## PE P-18:0_24:6

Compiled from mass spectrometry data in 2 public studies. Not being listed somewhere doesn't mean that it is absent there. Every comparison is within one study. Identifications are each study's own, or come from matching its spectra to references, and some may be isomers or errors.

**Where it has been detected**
brain (Mus musculus): 2 studies
HEK293 cells (Homo sapiens): 1 study
eye (Mus musculus): 1 study
liver (Mus musculus): 1 study